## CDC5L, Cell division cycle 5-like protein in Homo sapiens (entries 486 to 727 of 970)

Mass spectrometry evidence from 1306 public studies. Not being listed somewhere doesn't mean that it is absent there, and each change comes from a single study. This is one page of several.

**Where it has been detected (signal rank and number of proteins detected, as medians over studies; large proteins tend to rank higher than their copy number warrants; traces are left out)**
A-498 cells — no. 1300 of 5300 (2 studies, 1100 to 1500)
AC16 cells — no. 1400 of 6500 (2 studies, 1400 to 1500)
CHLA-266 cells — no. 940 of 2700 (1 study)
synovial membrane — no. 1500 of 7000 (1 study)
bronchial epithelial cells — no. 1100 of 3700 (3 studies, 270 to 1800)
epidermal keratinocytes — no. 1100 of 3400 (2 studies)
pleura — no. 1400 of 5500 (1 study)
bile duct — no. 1200 of 4600 (1 study)
A549 cells (Homo sapiens with Severe acute respiratory syndrome coronavirus 2) — no. 1200 of 4100 (4 studies, 810 to 1700)
AGS cells — no. 1300 of 5300 (3 studies, 1300 to 1500)
AML blasts — no. 1400 of 5800 (2 studies, 690 to 2100)
SiHa cells (Homo sapiens with Human papillomavirus type 16) — no. 1200 of 3900 (1 study)
differentiated neurons — no. 1000 of 3200 (1 study)
induced regulatory T cells — no. 1100 of 3500 (1 study)
HBEC3-KT cells — no. 1300 of 4600 (1 study)
enteroids — no. 1500 of 6300 (1 study)
endometrial organoids — no. 610 of 1100 (1 study)
sonicate fluid — no. 980 of 2700 (1 study)
Caki-2 cells — no. 1100 of 3300 (1 study)
skin-derived mast cells — no. 1200 of 4100 (1 study)
NCI-H1975 cells — no. 1400 of 5500 (2 studies, 1200 to 1600)
stratum corneum — no. 1100 of 3500 (1 study)
C1R cells — no. 900 of 2200 (1 study)
choroid plexus organoids — no. 1500 of 6300 (1 study)
HMy2.C1R cells — no. 1700 of 7700 (1 study)
LGG275 astrocytoma cells — no. 1400 of 5300 (1 study)
astrocytes — no. 1200 of 4000 (3 studies, 970 to 1500)
EGI-1 cells — no. 1500 of 5800 (1 study)
skin fibroblasts — no. 1300 of 4400 (7 studies, 750 to 2000)
imBMEP-A cells — no. 1100 of 3500 (1 study)
glioblastoma tumor — no. 1100 of 3100 (1 study)
colon cancer cells — no. 1500 of 6100 (1 study)
rectal cancer — no. 1200 of 4000 (1 study)
nasal mucosa — no. 1200 of 4000 (1 study)
LPS141 cells — no. 1600 of 6600 (1 study)
Huh7 xenograft tumor (Homo sapiens with Mus musculus) — no. 1300 of 4400 (1 study)
DKFZ-BT66 cells — no. 1500 of 5700 (1 study)
HPAF-II cells — no. 1200 of 3800 (2 studies, 1100 to 1300)
pancreatic tumor — no. 1400 of 5100 (4 studies, 1300 to 2200)
dentate gyrus — no. 1400 of 4900 (1 study)
pancreatic islets — no. 1300 of 4700 (3 studies, 970 to 1700)
MCF10A cells — no. 1300 of 4500 (10 studies, middle half 1100 to 1500)
MNT-1 cells — no. 1500 of 5800 (2 studies, 1200 to 1800)
activated CD4+ T cells — no. 1200 of 3400 (1 study)
DKFZ-BT40 cells — no. 1500 of 5600 (1 study)
synovial fibroblasts — no. 1300 of 4100 (2 studies, 470 to 2100)
frontal lobe — no. 1100 of 3000 (1 study)
BE(2)-C cells — no. 1500 of 5400 (2 studies, 1400 to 1500)
kidney tubules — no. 1400 of 5000 (1 study)
IMR-32 cells — no. 1100 of 3200 (1 study)
placenta barrier model — no. 1700 of 7000 (1 study)
iPSC-derived midbrain progenitor cells — no. 1600 of 6700 (1 study)
umbilical cord blood — no. 930 of 2200 (1 study)
SK-MEL-2 cells — no. 1600 of 6600 (1 study)
brain microvascular endothelial cells — no. 1400 of 4900 (5 studies, 1300 to 1600)
pancreatic duct-like organoids — no. 1400 of 5200 (2 studies, 930 to 2000)
honeycomb cyst airway — no. 1200 of 3500 (1 study)
colorectal adenoma — no. 1500 of 5200 (2 studies, 920 to 2000)
AsPC-1 cells — no. 1300 of 4000 (3 studies, 1100 to 1400)
endothelial colony forming cells — no. 1800 of 8300 (1 study)
liver endothelial cells — no. 1900 of 8400 (1 study)
breast — no. 1300 of 4200 (4 studies, 750 to 2700)
cardiac endothelial cells — no. 1900 of 8400 (1 study)
mammary epithelial and breast cancer cell lines — no. 1300 of 4300 (1 study)
neuroepithelial stem cells — no. 1200 of 3200 (1 study)
DU145 cells — no. 1600 of 6200 (2 studies, 1300 to 2000)
dental pulp stem cells — no. 1400 of 4400 (1 study)
lung — no. 1400 of 4700 (7 studies, 860 to 2100)
induced hepatocytes — no. 1600 of 5900 (1 study)
ReN-derived astrocytes — no. 1000 of 2300 (1 study)
intermediate monocytes — no. 1300 of 4100 (1 study)
exocrine pancreas — no. 1600 of 5800 (2 studies, 1400 to 1800)
blood outgrowth endothelial cells — no. 1900 of 8300 (1 study)
pheochromocytoma cells — no. 1300 of 3600 (1 study)
THP-1 cells (Homo sapiens with Mycobacterium marinum) — no. 1200 of 3100 (1 study)
H4 neuroglioma cells — no. 1200 of 3500 (1 study)
SK-N-BE(2)-C cells — no. 1500 of 4700 (1 study)
HFF-1 cells (Homo sapiens with Monkeypox virus) — no. 1200 of 3000 (1 study)
T cells — no. 1300 of 4000 (7 studies, 690 to 1700)
prostate cancer organoids — no. 1800 of 7100 (1 study)
ACHN cells — no. 1200 of 3400 (1 study)
thoracic aorta — no. 1800 of 6800 (1 study)
3D bone model — no. 1200 of 3300 (1 study)
NCI-H1650 cells — no. 1200 of 3300 (1 study)
UPMM3 cells — no. 1200 of 3200 (1 study)
cardiac organoids — no. 1600 of 5200 (2 studies, 730 to 2400)
H1792 cells — no. 1200 of 2900 (1 study)
articular chondrocytes — no. 1800 of 7200 (1 study)
NCI-H838 cells — no. 1200 of 3100 (1 study)
blastocyst — no. 1600 of 5800 (1 study)
limbal epithelial stem cells — no. 1400 of 4100 (1 study)
granulosa cells — no. 1400 of 4000 (4 studies, 930 to 1800)
KURAMOCHI cells — no. 1600 of 5100 (1 study)
Capan-2 cells — no. 1300 of 3700 (2 studies, 1200 to 1400)
pancreatic stroma — no. 1600 of 5300 (1 study)
podocytes — no. 1100 of 2700 (2 studies, 1000 to 1200)
adrenal gland — no. 1800 of 6900 (2 studies, 1600 to 2000)
HEK293A cells — no. 1500 of 4400 (1 study)
meibomian gland carcinoma cells — no. 1300 of 3800 (1 study)
iPSC-derived microglia — no. 1800 of 6700 (2 studies, 1200 to 2400)
lung tumor — no. 1500 of 4700 (5 studies, 1000 to 3100)
head and neck squamous cell carcinoma tumor — no. 2100 of 9200 (1 study)
fibroblastic foci — no. 1000 of 2000 (2 studies, 620 to 1400)
iPSC-derived macrophages — no. 1500 of 4500 (4 studies, 1400 to 1700)
HFF-1 cells — no. 1500 of 4700 (4 studies, 1100 to 2100)
UPMM2 cells — no. 1200 of 3000 (1 study)
UPMD2 cells — no. 1300 of 3200 (1 study)
dermal fibroblasts — no. 1700 of 5800 (7 studies, 840 to 2900)
aortic endothelial cells — no. 1800 of 6100 (2 studies, 1600 to 1900)
HepAD38 cells — no. 1500 of 4400 (1 study)
decidua — no. 980 of 1900 (1 study)
transplanted colon organoids — no. 1600 of 4700 (1 study)
left atrium — no. 1700 of 5300 (1 study)
cholangiocytes — no. 2000 of 7500 (1 study)
esophagus — no. 1800 of 5800 (3 studies, 1400 to 1800)
vertebra — no. 1800 of 5700 (1 study)
SUIT-2 cells — no. 1100 of 2300 (2 studies, 910 to 1300)
colorectal tumor — no. 1500 of 4000 (5 studies, 660 to 2200)
IMR-90 cells — no. 2000 of 7500 (1 study)
cortical neurons — no. 1100 of 2200 (1 study)
HMEC-1 cells — no. 1400 of 3300 (1 study)
HepaRG cells — no. 1100 of 2200 (1 study)
endometrium — no. 1500 of 4000 (1 study)
hepatic stellate cells — no. 1900 of 6400 (1 study)
germinal vesicle oocytes — no. 1800 of 6000 (1 study)
bone marrow leukemic blasts — no. 1100 of 2200 (1 study)
colon — no. 1600 of 4400 (6 studies, 1100 to 1900)
Caki-1 cells — no. 1200 of 2800 (2 studies, 1000 to 1500)
organotypic epidermis — no. 1900 of 6700 (1 study)
midbrain organoids — no. 1600 of 4400 (2 studies, 1400 to 1700)
skin — no. 1400 of 3600 (8 studies, middle half 1200 to 1700)
aortic smooth muscle cells — no. 1700 of 5300 (1 study)
mature monocyte-derived dendritic cells (Homo sapiens with human herpesvirus 1) — no. 1500 of 3800 (1 study)
A549-ACE2 cells (Homo sapiens with Severe acute respiratory syndrome-related coronavirus) — no. 1800 of 5700 (1 study)
RMG-1 cells — no. 1200 of 2500 (1 study)
iPSC-derived cardiomyocyte differentiation culture — no. 1600 of 4400 (1 study)
pancreatic tumor epithelium — no. 1400 of 3200 (1 study)
ACH-3P cells — no. 1200 of 2600 (1 study)
CD8+ T cells — no. 1200 of 2600 (3 studies, 720 to 1900)
skeletal muscle — no. 1600 of 4200 (5 studies, 500 to 2900)
monocyte-derived mature dendritic cells — no. 1500 of 3900 (1 study)
mesangial cells — no. 2000 of 6800 (1 study)
small airway — no. 1300 of 2600 (1 study)
MFM223 and MDA-MB-231 cells — no. 2000 of 6900 (1 study)
olfactory neuroepithelial cells — no. 1300 of 2900 (1 study)
kidney tubulointerstitium — no. 2000 of 6800 (1 study)
SNU-387 cells — no. 2000 of 6300 (2 studies, 1300 to 2600)
foreskin fibroblasts — no. 1400 of 3000 (3 studies, 570 to 1500)
brain — no. 1900 of 5700 (2 studies, 1700 to 2100)
WM-266-4 cells — no. 1200 of 2500 (1 study)
iPSC-derived endothelial cells — no. 2000 of 6700 (1 study)
bronchial epithelial cells (Homo sapiens with Severe acute respiratory syndrome-related coronavirus) — no. 1800 of 5400 (1 study)
epidermis — no. 1200 of 2400 (2 studies, 1100 to 1400)
kidney — no. 1600 of 3900 (5 studies, 1200 to 2200)
OE19 cells — no. 1400 of 3200 (1 study)
skull — no. 1600 of 4200 (2 studies, 1400 to 1900)
internal thoracic artery endothelial cells — no. 1400 of 3000 (1 study)
left ventricle — no. 1800 of 5000 (5 studies, 1400 to 3900)
exocrine pancreas parenchyma — no. 2000 of 5900 (1 study)
LN-18 cells — no. 1200 of 2300 (1 study)
H1688 cells — no. 1200 of 2200 (1 study)
2-cell embryo — no. 2000 of 6100 (1 study)
ileum — no. 1500 of 3500 (1 study)
monocyte-derived macrophages — no. 2000 of 5700 (7 studies, 1300 to 2300)
H1975 cells — no. 1400 of 3000 (1 study)
nasal epithelium ALI culture — no. 1700 of 4300 (1 study)
low-density neutrophils — no. 1500 of 3200 (1 study)
HGEK-16 gingival keratinocytes — no. 1500 of 3100 (1 study)
colon mucosa — no. 1600 of 3700 (4 studies, 1300 to 1900)
intestine — no. 1300 of 2600 (1 study)
bronchial epithelial cells (Homo sapiens with Severe acute respiratory syndrome coronavirus 2) — no. 2000 of 5400 (1 study)
epidermis of skin equivalent — no. 1600 of 3700 (1 study)
right atrial appendage — no. 1700 of 3900 (1 study)
mature monocyte-derived dendritic cells — no. 1600 of 3800 (1 study)
paraganglioma — no. 1600 of 3500 (1 study)
BT12 cells — no. 1300 of 2400 (1 study)
lung airway cells — no. 1000 of 1500 (1 study)
kidney cortex — no. 1800 of 4600 (2 studies, 1700 to 2000)
patient-derived glioblastoma cells — no. 1700 of 4100 (1 study)
nasal epithelium ALI culture (Homo sapiens with Severe acute respiratory syndrome coronavirus 2) — no. 1800 of 4300 (1 study)
HPDE cells — no. 1400 of 2500 (1 study)
bone marrow mesenchymal stromal cells — no. 1900 of 4800 (2 studies, 1800 to 2000)
monocyte-derived mature dendritic cells (Homo sapiens with Human alphaherpesvirus 1) — no. 1700 of 3900 (1 study)
HGEK-16 gingival keratinocytes (Homo sapiens with Aggregatibacter aphrophilus with Aggregatibacter actinomycetemcomitans) — no. 1600 of 3300 (1 study)
PL45 cells — no. 1400 of 2500 (1 study)
soleus muscle — no. 1600 of 3600 (1 study)
HGEK-16 gingival keratinocytes (Homo sapiens with Aggregatibacter aphrophilus) — no. 1600 of 3300 (1 study)
H1944 cells — no. 1400 of 2700 (1 study)
SK-HEP-1 cells — no. 1700 of 3600 (1 study)
pancreas — no. 1700 of 3600 (6 studies, 660 to 1900)
intrahepatic cholangiocarcinoma cell lines — no. 1400 of 2700 (1 study)
pelvis — no. 2100 of 5400 (1 study)
skeletal muscle myotubes — no. 1600 of 3400 (2 studies, 1400 to 1800)
stem cell-derived cardiomyocyte aggregates — no. 1800 of 4000 (1 study)
MUTZ-3 cells — no. 1800 of 4200 (1 study)
blood neutrophils — no. 1800 of 4000 (7 studies, 1500 to 2600)
skin organoid epidermis — no. 2400 of 7100 (1 study)
SU-DIPGXIII cells — no. 1500 of 2600 (1 study)
cerebellum — no. 1800 of 3800 (3 studies, 1500 to 2500)
monocyte-derived mature dendritic cells (Homo sapiens with Human alphaherpesvirus 2) — no. 1800 of 3900 (1 study)
Huh-7 Lunet cells — no. 1500 of 2700 (1 study)
macrophages — no. 1800 of 3900 (1 study)
intestinal organoid monolayers (Homo sapiens with microbial community) — no. 2300 of 6300 (1 study)
H226 cells — no. 1600 of 3100 (1 study)
mature monocyte-derived dendritic cells (Homo sapiens with human herpesvirus 2) — no. 1800 of 3800 (1 study)
RPE1 cells — no. 1800 of 3800 (4 studies, 1100 to 2300)
craniopharyngioma — no. 1800 of 3600 (1 study)
liver spheroids — no. 2300 of 5900 (1 study)
teratoma — no. 1700 of 3400 (1 study)
HGEK-16 gingival keratinocytes (Homo sapiens with Aggregatibacter actinomycetemcomitans) — no. 1700 of 3300 (1 study)
CD4+ CAR-T cells — no. 2100 of 5100 (1 study)
Hs 766T cells — no. 1600 of 2700 (1 study)
microglia — no. 2600 of 7200 (1 study)
liver — no. 2100 of 4700 (17 studies, middle half 1500 to 2500)
iPSC-derived midbrain dopaminergic neurons — no. 2500 of 6800 (2 studies, 2000 to 3000)
patient-derived tumoroids — no. 2500 of 6600 (1 study)
visceral adipose tissue — no. 1400 of 2300 (1 study)
anterior lens capsule — no. 2300 of 5500 (1 study)
CFPAC-1 cells — no. 1500 of 2300 (1 study)
muscle-tendon tissue — no. 1700 of 3000 (1 study)
prefrontal cortex — no. 2800 of 8500 (1 study)
LX-2 cells — no. 2600 of 7300 (2 studies, 1400 to 3800)
PANC-1 and stellate cell co-culture — no. 1500 of 2200 (1 study)
UMRC-2 cells — no. 1500 of 2400 (1 study)
colon goblet cells — no. 2600 of 6800 (1 study)
cultured adipocytes — no. 2400 of 6000 (1 study)
heart left ventricle — no. 2600 of 6800 (2 studies, 2400 to 2800)
amniotic fluid cells — no. 1700 of 2700 (1 study)
HCC1937 cells — no. 2000 of 4100 (1 study)
cardiac microtissues — no. 1700 of 2800 (1 study)
hepatocytes — no. 2100 of 4500 (5 studies, 1100 to 2700)
myoblasts — no. 1900 of 3400 (1 study)
pancreatic stellate cells — no. 2100 of 4200 (1 study)
right atrium — no. 2400 of 5200 (2 studies, 1600 to 3100)
epithelium overlying fibroblastic foci — no. 1600 of 2500 (1 study)
heart — no. 2100 of 4200 (3 studies, 1600 to 2500)
Tig120 fibroblasts — no. 1900 of 3500 (1 study)
epithelial cells — no. 1800 of 2900 (1 study)
intestinal epithelial cell monolayers — no. 2400 of 5500 (1 study)
white matter — no. 2300 of 4700 (2 studies, 1600 to 3000)
SGBS preadipocytes — no. 1700 of 2600 (1 study)
liver metastasis — no. 2800 of 7000 (1 study)